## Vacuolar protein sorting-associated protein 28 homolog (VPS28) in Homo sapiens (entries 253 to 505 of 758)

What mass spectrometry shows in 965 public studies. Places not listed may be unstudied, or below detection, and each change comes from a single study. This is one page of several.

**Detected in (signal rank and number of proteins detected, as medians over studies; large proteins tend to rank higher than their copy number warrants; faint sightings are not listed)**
* monocyte-derived macrophages | #2500 of 5700 (6 studies, 1400 to 3600)
* kidney endothelial cells | #3000 of 8500 (1 study)
* MEL202 R625G-DEG cells | #2900 of 7900 (1 study)
* colon organoids | #2800 of 7500 (1 study)
* T-ALL cells | #2800 of 7500 (1 study)
* HT-29 cells | #2800 of 7500 (5 studies, 2300 to 3500)
* blood outgrowth endothelial cells | #3000 of 8300 (1 study)
* DKFZ-BT40 cells | #2500 of 5600 (1 study)
* macrophages | #2000 of 3600 (2 studies, 1800 to 2100)
* foreskin fibroblasts | #2300 of 5100 (2 studies, 1700 to 2900)
* Merkel cell carcinoma xenograft tumor (Homo sapiens with Mus musculus) | #3400 of 11000 (1 study)
* AGS cells | #2400 of 5300 (3 studies, 2300 to 3300)
* femoral artery | #2000 of 3600 (1 study)
* MCF-7 cells | #2300 of 5000 (25 studies, middle half 1900 to 2900)
* pancreatic islets | #2500 of 5800 (2 studies, 2400 to 2600)
* bone marrow mesenchymal stromal cells | #2300 of 4800 (2 studies, 2000 to 2600)
* PC-3 cells | #2700 of 6600 (8 studies, middle half 2400 to 3200)
* skin fibroblasts | #2200 of 4500 (6 studies, 1400 to 3300)
* RH36 cells | #2200 of 4300 (1 study)
* kidney cortex | #2600 of 6200 (1 study)
* SaOS-2 cells | #2800 of 7000 (1 study)
* cervical squamous cell carcinoma cells | #2600 of 6300 (1 study)
* giant cell tumor of bone cells | #2800 of 7000 (1 study)
* HaCaT cells | #2800 of 7100 (4 studies, 2000 to 3300)
* high-grade glioma | #2200 of 4600 (1 study)
* hepatocyte spheroids | #1900 of 3200 (1 study)
* liver endothelial cells | #3100 of 8400 (1 study)
* urinary bladder | #2200 of 4600 (1 study)
* white matter | #2400 of 5200 (2 studies, 2300 to 2500)
* HUVEC-CS cells | #2600 of 5900 (1 study)
* 1BR3-hTERT cells | #2900 of 7400 (1 study)
* MUTZ-3 cells | #2200 of 4200 (1 study)
* temporal artery | #2200 of 4200 (1 study)
* left ventricle myocardium | #1800 of 2800 (1 study)
* HSB-2 cells | #1900 of 3300 (1 study)
* testis | #2500 of 5700 (1 study)
* induced neurons | #2900 of 7600 (3 studies, 810 to 2900)
* olfactory bulb | #1700 of 2700 (1 study)
* Huh7 cells | #2900 of 7400 (9 studies, middle half 2300 to 4100)
* CD4+ T cells | #2400 of 5300 (2 studies, 1800 to 3000)
* aortic endothelial cells | #2600 of 6100 (2 studies, 2400 to 2800)
* lentoid bodies | #3100 of 8700 (1 study)
* skeletal muscle | #2000 of 3700 (4 studies, 1800 to 3000)
* lung adenocarcinoma cells | #2800 of 7100 (2 studies, 2100 to 3600)
* SNU-C5 cells (Homo sapiens with Escherichia coli) | #3200 of 9100 (1 study)
* BT-549 cells | #2800 of 7000 (3 studies, 1300 to 3400)
* KBM-7 cells | #2900 of 7500 (1 study)
* sputum | #1700 of 2600 (1 study)
* THP-1 cells | #2600 of 5900 (11 studies, middle half 2200 to 3500)
* trophectoderm stem cells | #1900 of 3000 (1 study)
* peripheral blood leukemia cells | #2600 of 5700 (2 studies, 2400 to 2700)
* PEER cells | #2000 of 3400 (1 study)
* Hep3B2.1-7 cells | #2800 of 6600 (1 study)
* medulloblastoma tumor | #3100 of 8300 (1 study)
* A549 cells (Homo sapiens with Influenza B virus) | #2500 of 5300 (1 study)
* pericytes | #2800 of 6500 (1 study)
* LNCaP AI cells | #2800 of 6700 (1 study)
* epithelium overlying fibroblastic foci | #1800 of 2500 (1 study)
* HPB-ALL cells | #2000 of 3200 (1 study)
* CD34+ hematopoietic stem/progenitor cells | #2900 of 7000 (1 study)
* aortic valve | #2200 of 3800 (1 study)
* SET-2 cells | #2700 of 5900 (1 study)
* SNU-C5 cells | #3100 of 8000 (1 study)
* U251 cells | #2800 of 6600 (2 studies, 2600 to 3100)
* skin | #2300 of 4200 (6 studies, 1200 to 3200)
* esophagus | #2400 of 4600 (4 studies, 1000 to 3100)
* NB4 cells | #2500 of 4900 (2 studies, 1800 to 3100)
* placenta barrier model | #2900 of 7000 (1 study)
* brown adipocytes | #1900 of 3100 (1 study)
* pleura | #2600 of 5500 (1 study)
* colon mucosa | #2300 of 4200 (3 studies, 2200 to 2400)
* Caki-2 cells | #2000 of 3300 (1 study)
* HL-60 cells | #2600 of 5500 (4 studies, 2100 to 3200)
* EA.hy926 cells | #3100 of 7900 (2 studies, 1400 to 4800)
* SUM159PT cells | #2600 of 5600 (4 studies, 1800 to 3800)
* colon cancer cells | #2800 of 6100 (1 study)
* H441 cells | #3100 of 7700 (2 studies, 2900 to 3300)
* right atrial appendage | #2200 of 3900 (1 study)
* brain | #2500 of 4900 (2 studies, 1900 to 3100)
* RKO cells | #2900 of 6500 (6 studies, 1800 to 3500)
* RD cells (Homo sapiens with Enterovirus A71) | #1800 of 2600 (1 study)
* T cells | #2200 of 3700 (4 studies, 1500 to 2700)
* iPSC-derived neural cells | #3200 of 8300 (1 study)
* GP2d cells | #2800 of 6200 (1 study)
* WaGa cells (Homo sapiens with Merkel cell polyomavirus) | #2300 of 4200 (1 study)
* Kasumi-1 cells | #2700 of 5900 (1 study)
* meibomian gland carcinoma cells | #2200 of 3800 (1 study)
* coronary artery endothelial cells | #2500 of 4800 (2 studies, 2200 to 2800)
* cholangiocytes | #3100 of 7500 (1 study)
* umbilical vein endothelial cells | #2700 of 5900 (3 studies, 2000 to 2900)
* microglia | #3100 of 7200 (1 study)
* breast | #2500 of 5000 (2 studies, 1700 to 3400)
* Patu-T cells | #1900 of 2800 (1 study)
* pancreatic stellate cells | #2300 of 4200 (1 study)
* cortical organoids | #2500 of 4900 (2 studies, 2100 to 2900)
* VCaP cells | #2900 of 6300 (2 studies, 2800 to 2900)
* Caki-1 cells | #2100 of 3400 (1 study)
* UM-UC-3 cells | #2600 of 5200 (1 study)
* KARPAS-45 cells | #2100 of 3400 (1 study)
* TEX cells | #3000 of 6800 (1 study)
* SeAx cells | #2100 of 3500 (1 study)
* RPMI-8226 cells | #2900 of 6200 (2 studies, 2500 to 3300)
* HEK293T cells | #2800 of 5800 (30 studies, middle half 2300 to 3400)
* DAOY cells | #2800 of 5900 (2 studies, 2500 to 3100)
* Capan-2 cells | #2600 of 4900 (1 study)
* iPSC-derived neuronal cells | #3200 of 7600 (1 study)
* AML cells | #2800 of 5800 (4 studies, 2600 to 3600)
* OVCAR-3 cells | #3100 of 7300 (3 studies, 1200 to 5100)
* astrocytes | #2500 of 4800 (2 studies, 2200 to 2800)
* TT cells | #3300 of 8100 (1 study)
* bile duct | #2500 of 4600 (1 study)
* QBI-293 cells | #3100 of 7000 (1 study)
* astrocytes (Homo sapiens with Severe acute respiratory syndrome coronavirus 2) | #2700 of 5600 (1 study)
* dental pulp stem cells | #2400 of 4400 (1 study)
* BT-474 cells | #2900 of 6100 (3 studies, 1900 to 3400)
* ACHN cells | #2200 of 3400 (1 study)
* OKF6/TERT1 cells | #2400 of 4100 (1 study)
* A549 cells (Homo sapiens with Severe acute respiratory syndrome coronavirus 2) | #2500 of 4500 (3 studies, 2100 to 3500)
* middle temporal gyrus | #2100 of 3200 (1 study)
* cartilage chondrocytes | #2000 of 3100 (1 study)
* 2102Ep cells | #2100 of 3200 (1 study)
* T47D cells | #2800 of 5600 (5 studies, 1100 to 3600)
* memory T cells | #2700 of 5500 (1 study)
* SNU-423 cells | #3000 of 6600 (1 study)
* MV4-11 cells | #3000 of 6700 (5 studies, 2000 to 4400)
* A549 cells (Homo sapiens with Simian adenovirus Y25 with Severe acute respiratory syndrome coronavirus 2) | #3000 of 6400 (1 study)
* H226 cells | #2100 of 3100 (1 study)
* SK-MEL-2 cells | #3000 of 6600 (1 study)
* A2780 cells | #3200 of 7600 (2 studies, 3200 to 3300)
* stem cell-derived cardiomyocyte aggregates | #2300 of 4000 (1 study)
* iPS cells | #3100 of 7100 (2 studies, 2600 to 3600)
* AML blasts | #2600 of 5000 (1 study)
* KG-1a cells | #2900 of 6000 (1 study)
* JeKo-1 cells | #2800 of 5500 (1 study)
* A549-ACE2 cells | #2800 of 5700 (3 studies, 1700 to 3300)
* MEG-01 cells | #3200 of 7300 (2 studies, 2600 to 3800)
* PSN1 cells | #3500 of 8900 (1 study)
* colon submucosa/wall | #2100 of 3000 (1 study)
* naive pluripotent stem cells | #2500 of 4300 (1 study)
* head and neck squamous cell carcinoma tumor | #3600 of 9200 (1 study)
* ileum | #2200 of 3500 (1 study)
* HEL92.1.7 cells | #2900 of 5800 (1 study)
* ERα-CALUX cells | #2600 of 4700 (1 study)
* skin mast cells | #2000 of 2900 (1 study)
* SK-HEP-1 cells | #2300 of 3600 (1 study)
* HepG2 cells | #3200 of 7200 (14 studies, middle half 2900 to 4300)
* craniopharyngioma | #2300 of 3600 (1 study)
* WPMY-1 cells | #2100 of 3100 (1 study)
* iPSC-derived microglia | #3100 of 6700 (2 studies)
* A-498 cells | #2800 of 5300 (2 studies, 2200 to 3400)
* A549-ACE2 cells (Homo sapiens with Severe acute respiratory syndrome coronavirus 2) | #2900 of 5700 (3 studies, 1700 to 3300)
* proximal tubular epithelial cells | #3000 of 6400 (1 study)
* Huh1 cells | #2900 of 5900 (2 studies, 2600 to 3300)
* ALL-SIL cells | #2200 of 3300 (1 study)
* MKL-1 cells (Homo sapiens with Merkel cell polyomavirus) | #2400 of 3900 (1 study)
* Huh7 cells (Homo sapiens with SARS coronavirus) | #3100 of 6500 (1 study)
* MCF7-TR cells | #2200 of 3100 (1 study)
* KG-1 cells | #3000 of 6000 (1 study)
* endothelial cells | #2500 of 4300 (1 study)
* JHOC-5 cells | #3200 of 6900 (2 studies, 2900 to 3500)
* OCI-AML5 cells | #3000 of 5900 (1 study)
* MCF10A cells | #3200 of 6800 (6 studies, 1200 to 4100)
* PANC-1 cells | #3300 of 7200 (4 studies, 2200 to 4400)
* temporal cortex | #2700 of 4800 (2 studies, 2500 to 2900)
* lung microvascular endothelial cells | #2600 of 4600 (1 study)
* hippocampus | #2700 of 4800 (3 studies, 2100 to 2700)
* MelJuSo cells | #2800 of 5000 (2 studies, 2000 to 3500)
* HEL cells | #2900 of 5500 (1 study)
* UT-7 cells | #3000 of 5900 (1 study)
* HSC-6 cells | #2200 of 3200 (1 study)
* SIG-M5 cells | #3000 of 5800 (1 study)
* Calu-3 cells | #3400 of 7400 (2 studies, 2000 to 4700)
* EOL-1 cells | #3000 of 5900 (1 study)
* brain microvascular endothelial cells | #2800 of 5100 (4 studies, 2500 to 3000)
* SW480 cells | #3300 of 6900 (7 studies, 550 to 4500)
* SK-BR-3 cells | #2600 of 4500 (2 studies, 1300 to 3900)
* LGG275 astrocytoma cells | #2900 of 5300 (1 study)
* induced pluripotent stem cells | #3500 of 7800 (8 studies, middle half 2800 to 4600)
* THP-1 cells (Homo sapiens with Semliki Forest virus) | #2800 of 4900 (1 study)
* HepAD38 cells | #2600 of 4400 (1 study)
* CuFi-5 cells | #2400 of 3700 (1 study)
* kidney tubulointerstitium | #3200 of 6800 (1 study)
* Mono-Mac-6 cells | #3000 of 6000 (1 study)
* differentiated neural progenitor cells | #3000 of 5900 (1 study)
* OVCAR-8 cells | #3100 of 6300 (2 studies, 2400 to 3900)
* LUHMES cells | #2700 of 4700 (2 studies, 2400 to 3000)
* U1 cells (Homo sapiens with Human immunodeficiency virus 1) | #3200 of 6400 (1 study)
* BeWo b30 cells | #2500 of 4000 (1 study)
* HEK293 cells | #3300 of 7100 (31 studies, middle half 2600 to 3900)
* renal proximal tubular epithelial cells (Homo sapiens with BK polyomavirus) | #3200 of 6400 (1 study)
* lymphoma cell lines | #3800 of 9100 (1 study)
* H4 cells | #2900 of 5100 (1 study)
* SD-1 cells | #3000 of 5700 (1 study)
* PL-21 cells | #3000 of 5700 (1 study)
* renal proximal tubular epithelial cells | #3200 of 6400 (1 study)
* iPSC-derived macrophages | #2400 of 3700 (3 studies, 2000 to 2600)
* SKM-1 cells | #3100 of 6000 (1 study)
* iPSC-derived podocytes | #2300 of 3400 (1 study)
* Expi293F cells | #2300 of 3400 (1 study)
* NCI-H1650 cells | #2300 of 3300 (1 study)
* ML-2 cells | #3100 of 5800 (1 study)
* P12-ICHIKAWA cells | #2300 of 3300 (1 study)
* LS1034 cells | #3600 of 7900 (1 study)
* frontal cortex | #2600 of 4100 (3 studies, 2200 to 3600)
* myocardium | #3100 of 6000 (1 study)
* gastric cancer cell lines | #3500 of 7500 (1 study)
* myoblasts | #2400 of 3400 (1 study)
* MM6 cells | #3100 of 5900 (1 study)
* HCCLM3 cells | #3100 of 5800 (1 study)
* fibroblasts (Homo sapiens with human cytomegalovirus) | #3300 of 6600 (1 study)
* SK-N-BE(2) cells (Homo sapiens with Human alphaherpesvirus 3) | #3100 of 5600 (1 study)
* Flp-In T-REx 293 cells | #3700 of 8300 (1 study)
* HFF-1 cells (Homo sapiens with Human betaherpesvirus 5) | #2900 of 5100 (1 study)
* liver | #2900 of 5000 (8 studies, middle half 2800 to 3200)
* NT2-D1 cells | #2900 of 5000 (1 study)
* iPSC-derived myoblasts | #3100 of 5700 (1 study)
* prostate | #2800 of 4700 (2 studies, 1700 to 3900)
* colon | #2800 of 4600 (4 studies, 2100 to 3100)
* astrocytes (Homo sapiens with Human immunodeficiency virus 1 with Severe acute respiratory syndrome coronavirus 2) | #3100 of 5600 (1 study)
* iPSC-derived astrocytes | #3400 of 6900 (3 studies, 1600 to 3900)
* SK-MEL-147 cells | #3700 of 8000 (1 study)
* RS4;11 cells | #3200 of 5800 (1 study)
* U937 cells | #3200 of 5800 (3 studies, 3000 to 3200)
* SK-N-BE(2) cells | #3400 of 6600 (2 studies, 3100 to 3700)
* Ramos cells | #3100 of 5500 (2 studies, 2600 to 3600)
* OCI-AML2 cells | #3300 of 6100 (1 study)
* RC-K8 cells | #3700 of 7800 (1 study)
* HaCaT cells (Homo sapiens with Human alphaherpesvirus 1) | #3200 of 5800 (1 study)
* Hs 578T cells | #3200 of 5800 (1 study)
* kidney organoids | #2600 of 3800 (2 studies, 2400 to 2900)
* SEM cells | #3800 of 8100 (1 study)
* trophectoderm-like cells | #3900 of 8600 (1 study)
* iPSC-derived cardiac cells | #3500 of 6800 (1 study)
* tumor pericytes | #3200 of 5600 (1 study)
* induced hepatocytes | #3300 of 5900 (1 study)
* HAP1 cells | #3600 of 7100 (9 studies, middle half 2800 to 3900)
* ME-1 cells | #3200 of 5800 (1 study)
* DU145 cells | #3400 of 6200 (2 studies, 3100 to 3600)
* PLB-985 cells | #3300 of 5900 (1 study)
* skin-derived mast cells | #2700 of 4100 (1 study)
* liver metastasis | #3600 of 7000 (1 study)
* breast tumor | #2900 of 4600 (5 studies, 2100 to 3100)
* H9 embryonic stem cells | #2900 of 4600 (1 study)
* pancreatic cancer cells | #3600 of 7000 (2 studies, 3000 to 4200)
* SW1463 cells | #4000 of 8600 (1 study)
* kidney | #2900 of 4500 (3 studies, 1400 to 2900)
* naive T cells | #3200 of 5400 (1 study)
* brain organoids (Homo sapiens with Oropouche virus) | #3100 of 5200 (1 study)
* MDA-MB-415 cells | #2800 of 4000 (1 study)
* Caco-2 cells | #3400 of 6000 (4 studies, 2500 to 4500)
* MOLT-4 cells | #3400 of 6100 (1 study)
* nasal epithelium ALI culture | #2900 of 4300 (1 study)
* 22Rv1 cells | #3100 of 5200 (7 studies, 2000 to 4100)